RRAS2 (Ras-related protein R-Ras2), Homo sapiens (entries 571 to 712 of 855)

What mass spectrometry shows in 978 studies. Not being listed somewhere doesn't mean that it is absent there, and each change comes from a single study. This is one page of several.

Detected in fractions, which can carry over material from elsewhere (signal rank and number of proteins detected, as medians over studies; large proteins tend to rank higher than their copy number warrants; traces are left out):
• myoblasts, membranes  rank 410 of 3000 (1 study)
• induced pluripotent stem cells, mitochondria-enriched membranes  rank 450 of 3300 (1 study)
• K562 cells, lysosomal insoluble fraction  rank 480 of 3600 (1 study)
• HEK293T cells, lysosomes  rank 420 of 2700 (1 study)
• T24 cells, extracellular matrix  rank 240 of 880 (1 study)
• HEK293T cells, extracellular vesicles  rank 400 of 2300 (4 studies, 380 to 470)
• virions (Human betaherpesvirus 5 with Homo sapiens)  rank 440 of 2800 (1 study)
• urine, extracellular vesicles  rank 330 of 1500 (3 studies, 280 to 670)
• amniotic fluid, extracellular vesicles  rank 500 of 3400 (3 studies, 400 to 1200)
• OVCAR-8 cells, cell surface  rank 330 of 1300 (1 study)
• K562 cells, mitochondria insoluble fraction  rank 470 of 2700 (1 study)
• nasal epithelial cells, mucus  rank 580 of 4000 (1 study)
• PC-3 cells, extracellular vesicles  rank 290 of 1000 (1 study)
• MRC-5 cells, membranes  rank 490 of 2800 (1 study)
• dermal fibroblasts, extracellular matrix  rank 350 of 1400 (1 study)
• K562 cells, lysosomes  rank 580 of 3700 (1 study)
• BJ fibroblasts, protein aggregates  rank 370 of 1500 (1 study)
• MDA-MB-231 cells, membranes  rank 640 of 4300 (1 study)
• foreskin fibroblasts, nucleus  rank 680 of 4500 (1 study)
• bronchial epithelial cells, mucus  rank 660 of 4000 (1 study)
• ascites, extracellular vesicles  rank 400 of 1500 (1 study)
• IMR-90 cells, insoluble fraction  rank 900 of 7300 (1 study)
• RL95-2 cells, extracellular vesicles  rank 400 of 1400 (1 study)
• HUVEC, extracellular matrix deposit  rank 470 of 1700 (1 study)
• C91/PL cells, virions (Homo sapiens with Human T-lymphotropic virus 1)  rank 530 of 2100 (1 study)
• DOK cells, migrasomes  rank 550 of 2300 (1 study)
• iPSC-derived astrocytes, extracellular vesicles  rank 720 of 3600 (1 study)
• iPSC-derived astrocytes, extracellular vesicles (Homo sapiens with JC polyomavirus)  rank 730 of 3600 (1 study)
• Jurkat cells, extracellular vesicles  rank 790 of 4100 (2 studies, 700 to 890)
• P493-6 cells, membranes  rank 660 of 2700 (1 study)
• breast fibroblasts, extracellular vesicles  rank 540 of 1900 (1 study)
• MCF7 cells, membrane and organelle fraction  rank 540 of 1800 (1 study)
• SK-N-AS cells, plasma membrane  rank 840 of 4400 (1 study)
• Caco-2 cells, membranes  rank 660 of 2600 (1 study)
• Expi293F cells, extracellular vesicles  rank 690 of 2900 (1 study)
• PNT2 cells, membranes  rank 740 of 3000 (1 study)
• IMR-90 cells, soluble fraction  rank 1100 of 7100 (1 study)
• NLF cells, plasma membrane  rank 950 of 4300 (1 study)
• metastatic melanoma tissue, extracellular vesicles  rank 1200 of 6000 (1 study)
• neuroblastoma xenograft, plasma membrane  rank 1000 of 4300 (1 study)
• NGP cells, plasma membrane  rank 1200 of 5500 (1 study)
• SH-SY5Y cells, plasma membrane  rank 1100 of 4600 (1 study)
• rhabdomyosarcoma cells, membranes  rank 1100 of 4500 (1 study)
• iPSC-derived motor neurons, synaptosomes  rank 970 of 3300 (1 study)
• U2OS cells, mitochondria-enriched membranes  rank 1100 of 3900 (1 study)
• U2OS cells, mitochondrial membranes  rank 1000 of 3600 (1 study)
• brain white matter, myelin  rank 1200 of 4600 (1 study)
• HCT116 cells, membranes  rank 1100 of 3800 (1 study)
• HEK293 cells, mitochondria  rank 1500 of 7000 (2 studies, 1100 to 2000)
• SK-N-BE(2)-C cells, plasma membrane  rank 1300 of 4900 (1 study)
• HCT116 cells, nucleus  rank 1300 of 4700 (1 study)
• PC-3 cells, membranes  rank 1300 of 4600 (1 study)
• NBL-S cells, plasma membrane  rank 1400 of 4800 (1 study)
• spinal cord, synaptoneurosomes  rank 1600 of 5500 (1 study)
• cerebral cortex, microvessels  rank 1700 of 6100 (1 study)
• foreskin fibroblasts, cytoplasm  rank 1700 of 5900 (1 study)
• HEK293T cells, microsomes  rank 1800 of 6400 (1 study)
• fibroblasts, organelles  rank 1900 of 6700 (1 study)
• fibroblasts, organelles (Homo sapiens with Murine respirovirus)  rank 2000 of 6700 (1 study)

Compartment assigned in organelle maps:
• plasma membrane  Flp-In 293 cells, MRC-5 cells, HFFF2 cells, fibroblasts, U2OS cells, HEK293 cells, SGBS adipocytes, SGBS preadipocytes, THP-1 cells, iNeurons, CFBE41o- cells, A549 cells

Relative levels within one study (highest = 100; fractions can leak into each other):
• thyroid cancer cells 100, pleura cancer cell lines 87, upper aerodigestive tract cancer cell lines 85, kidney cancer cell lines 74, down to haematopoietic and lymphoid cancer cell lines 12
• hCMEC/D3 cells plasma membrane 100, HBMEC/ciB cells plasma membrane 79, hCMEC/D3 cells crude membranes 57, HBMEC/ciB cells crude membranes 49
• BT-549 cells 100, HCC1187 cells 76, HCC1937 cells 62, HCC1954 cells 52, down to MCF7 cells 35
• BT-20 cells 100, MDA-MB-157 cells 79, CAL-51 cells 67, HCC1419 cells 60, down to MCF7 cells 38
• BT-549 cells 100, MDA-MB-231 cells 100, HCC1599 cells 71, HCC1937 cells 69, down to MDA-MB-453 cells 32
• hepatic stellate cells 100, hepatocytes 44, liver sinusoidal endothelial cells 43, Kupffer cells 9
• foreskin fibroblasts 100, induced pluripotent stem cells 82, embryoid bodies 50
• induced pluripotent stem cells 100, HT-29 cells 42, RKO cells 36
• Caki-2 cells 100, A-498 cells 96, Caki-1 cells 80, ECRF24 cells 73, down to ACHN cells 35
• SUP-B15 cells cell surface 100, BV-173 cells cell surface 62, TOM-1 cells cell surface 58, BEL-1 cells cell surface 46, down to RS4;11 cells cell surface 27
• RPMI-7951 cells 100, G-361 cells 31, A375 cells 27, SK-MEL-3 cells 22, down to SH-4 cells 16
• ALL-SIL cells 100, DND-41 cells 90, CCRF-HSB-2 cells 56, COG-LL-356h cells 52, down to MHH-CALL-2 cells 2
• SU.86.86 cells 100, KYSE-270 cells 85, TT cells 14, COR-L24 cells 12
• fractions of trophectoderm stem cells: extracellular vesicles 100
• CAL-33 cells 100, SK-N-AS cells 50, HEK293T cells 33, Jurkat cells 19
• adipocytes 100, white adipose tissue 69, stromal vascular fraction 23
• HLE cells 100, PH5CH hepatocytes 94, HuH-1 cells 83, HLF cells 71, down to PLC/PRF/5 cells 20
• NCI-H1975 cells 100, BLM cells 53, SK-MEL-147 cells 28, A431 cells 27, down to SK-MEL-2 cells 3
• PANC-1 cells 100, MIA PaCa-2 cells 83, SW1990 cells 81, AsPC-1 cells 63, down to HPAC cells 25
• HLE cells 100, PH5CH cells 94, PH5CH-LTm cells 90, HuH-1 cells 83, down to PLC/PRF/5 cells 20
• NCI-H1975 cells culture medium 100, NCI-H1437 cells culture medium 67, NCI-H23 cells culture medium 44
• GIN31 cells 100, astrocytes 20, GIN8 cells 13, GIN28 cells 12
• GIN31 cells membranes 100, GIN28 cells membranes 30, astrocytes membranes 28, GIN8 cells membranes 26
• IGROV1 cells 100, JHOC-5 cells 99, SK-OV-3 cells 90, ES-2 cells 52, down to A2780 cells 17

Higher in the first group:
• human 1BR3-hTERT immortalized fibroblasts; 6 Gy irradiation (48 h) vs untreated, in PBRM1 knockout cells: 1.3x (n=2)
• human 22Rv1 prostate cancer cells; long-term zinc treatment vs untreated: 1.8x (n=3)
• human 22Rv1 prostate cancer cells; PeS-9 (4 µM, 48 h) vs DMSO vehicle: 1.9x (n=3)
• human A673 Ewing sarcoma cells with doxycycline-inducible EWSR1-FLI1 shRNA; doxycycline-induced EWSR1-FLI1 knockdown vs untreated: 1.6x (n=3)
• human ASC/TERT1 adipose-derived mesenchymal stem cells carrying an empty vector; osteogenic induction for 14 days vs growth medium (day 0), mock control cells: 1.6x (n=3)
• primary human brain microvascular endothelial cells; paraquat (100 µM, 24 h) vs untreated: 1.8x (n=3)
• primary human coronary artery endothelial cells cultured for 7 days; 1% O2 vs 20% O2 for 7 days: 1.6x (n=5)
• 10-week cortical organoids differentiated from human induced pluripotent stem cells vs human induced pluripotent stem cells (UCLiOO017-A-1 line); cortical organoids (IDMA medium) vs undifferentiated iPSCs: 2.6x (n=3)
• 10-week cortical organoids differentiated from human induced pluripotent stem cells vs human induced pluripotent stem cells (UCLiOO017-A-1 line); cortical organoids (BrainPhys medium) vs undifferentiated iPSCs: 2.9x (n=3)
• human neural stem cells differentiated in culture for 14 days vs human neural stem cells in culture; 14 days of differentiation (PBS) vs undifferentiated: 1.5x (n=3)
• patient-derived GNS166 glioma stem cells cultured as adherent neural stem cell cultures; 5 µM FRB44 vs untreated: 1.8x (n=4)
• patient-derived GNS166 glioma stem cells cultured as adherent neural stem cell cultures; 5 µM FRB56 vs untreated: 1.5x (n=4)
• human H460 lung cancer cells; TM9SF2 knockdown vs non-targeting shRNA control: 1.6x (n=3)
• human HEK293 wild-type cells; hypoxia (1% O2, 1 week) vs normoxia (21% O2): 1.7x (n=3)
• human HEK293T cells; MG132 vs DMSO in complete medium: 1.7x (n=4)
• proliferative early-passage human IMR90 lung fibroblasts; Inflachromene (5 days) vs untreated: 1.7x (n=3)
• proliferative early-passage human IMR90 lung fibroblasts; serum starvation (0.01% FBS, 1 day) vs complete medium: 1.7x (n=3)
• human iPSC-derived NGN2-induced glial-free excitatory neurons (igNeurons) differentiated from iPSCs; day 15 vs day 9 of differentiation: 1.6x (n=3)
• human iPSC-derived NGN2-induced glial-free excitatory neurons (igNeurons) differentiated from iPSCs; day 40 neurons vs undifferentiated iPSCs: 1.7x (n=3)
• human Ff-I01 iPSCs differentiated into hepatocyte-like cells in 2D culture; day 17 of differentiation vs day 0 iPSCs: 1.4x (n=2)
• lysosomes isolated by Lyso-IP from human K562 CRISPRi cells (total lysosomal extract); MYLIP knockdown vs non-targeting control: 1.3x (n=3)
• left ventricular myocardial tissue of human adults; aortic valve stenosis vs mitral valve regurgitation: 1.5x (n=17)
• human MDA-MB-231 breast cancer cells; palbociclib (7 days) vs DMSO, in serum-containing medium: 2.4x (n=2)
• human MDA-MB-231 breast cancer cells; palbociclib (7 days) vs DMSO, serum-free medium for the last 24 h: 2.2x (n=3)
• serum-free culture medium of human MDA-MB-231 breast cancer cells; palbociclib (7 days) vs DMSO: 1.5x (n=3)
• human MDA-MB-231 breast cancer cells vs human MCF-10A breast epithelial cells; MDA-MB-231 triple-negative breast cancer cells vs non-tumorigenic MCF-10A cells: 1.7x (n=9)
• human mesenchymal stem cells during induced adipogenic differentiation; day 2 vs day 0 of adipogenic induction, no inhibitor: 2.1x (n=3)
• human MHH-ES-1 Ewing sarcoma cells with doxycycline-inducible EWSR1-FLI1 shRNA; doxycycline-induced EWSR1-FLI1 knockdown vs untreated: 1.8x (n=3)
• human OCI-Ly18 diffuse large B cell lymphoma cells; EZH2 inhibitor vs DMSO: 1.8x (n=4)
• human OE33 oesophageal adenocarcinoma cells; radioresistant OE33R vs parental radiosensitive OE33P: 1.5x (n=4)
• human PANC-1 pancreatic cancer cells; RMC-7977 (168 h) vs DMSO: 1.7x (n=3)
• human RC-K8 lymphoma cell clones; ZNF217 knockout vs wild type: 1.4x (n=4)
• human RD-ES Ewing sarcoma cells with doxycycline-inducible EWSR1-FLI1 shRNA; doxycycline-induced EWSR1-FLI1 knockdown vs untreated: 1.9x (n=3)
• human ReNcell neural stem cells differentiated into neurons; day 8 vs day 0 of neuronal induction, 2D culture: 1.6x (n=2)
• human ReNcell neural stem cells differentiated into neurons; day 3 vs day 0 of neuronal induction, 3D culture: 1.6x (n=2)
• human ReNcell neural stem cells differentiated into neurons; day 8 vs day 0 of neuronal induction, 3D culture: 1.9x (n=2)
• human ReNcell neural stem cells differentiated into neurons; day 18 vs day 0 of neuronal induction, 3D culture: 2.1x (n=2)
• primary human retinal endothelial cells; miR-143 mimic vs scrambled control miRNA: 3x (n=4)
• right ventricular myocardium of human hearts; HFrEF with right ventricular dysfunction vs non-failing donor hearts: 1.5x (n=10)
• human RPE1 cells arrested in G1 with palbociclib; enlarged cells vs contact-inhibited cells, both in palbociclib for 6 days: 1.4x (n=3)
• human RPTEC/TERT1 renal proximal tubular epithelial cells; FLCN knockout vs FLCN wild-type: 1.7x (n=3)
• human SEM B-cell acute lymphoblastic leukemia cells carrying an auxin-inducible degron on CTCF; CTCF degradation by IAA (48 h) vs untreated: 1.3x (n=3)
• human SH-SY5Y neuroblastoma cells; heterozygous USP7 knockout vs wild type, undifferentiated: 1.7x (n=3)
• human SH-SY5Y neuroblastoma cells; FT671 vs DMSO, undifferentiated: 1.6x (n=3)
• human SK-ES-1 Ewing sarcoma cells with doxycycline-inducible EWSR1-FLI1 shRNA; doxycycline-induced EWSR1-FLI1 knockdown vs untreated: 1.6x (n=3)
• full-thickness skin biopsies from leg wounds of healthy older adults; 2 days after wounding vs 1 day after wounding: 1.4x (n=14)
• human SK-MEL-2 melanoma cells; CDS2 knockout vs control sgRNA: 1.6x (n=4)
• human SUM159 breast cancer cells; MZ1-resistant vs parental: 2.5x (n=4)
• PMA-differentiated human THP-1 macrophages; MVA infection (12 h) vs mock-infected (12 h): 1.7x (n=2)
• PMA-differentiated human THP-1 macrophages; MVA infection with cytosine arabinoside (12 h) vs mock-infected (12 h): 1.7x (n=2)
• human U-2 OS osteosarcoma cells; CPSF6 knockdown vs non-silencing control, both at 37 °C: 2.2x (n=4)
• human U-2 OS osteosarcoma cells; CPSF6 knockdown vs non-silencing control, both at 32 °C: 2x (n=4)
• human U-2 OS osteosarcoma cells; CPSF6 knockdown vs non-silencing control, both at 39 °C: 1.9x (n=4)
• human UM-Chor1 chordoma cells expressing Cas9; TBXT-inhibiting DARPin D4 vs control DARPin E3_5, both with non-targeting sgRNA: 2x (n=3)
• human UM-Chor1 chordoma cells expressing Cas9; TBXT-inhibiting DARPin D4 vs control DARPin E3_5, both with IGFBP3 knockout: 2x (n=3)
• human VL-17A cells (HepG2 derivative overexpressing alcohol dehydrogenase and CYP2E1); 100 mM ethanol for 48 h vs untreated: 1.5x (n=5)

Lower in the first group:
• human 22Rv1 prostate cancer cells vs human RWPE-1 benign prostate epithelial cells; 22Rv1 prostate cancer cells vs benign RWPE-1 cells, both in MEM: 3.2x (n=3)
• human A1847 ovarian cancer cells; dBET6-resistant vs parental: 1.7x (n=4)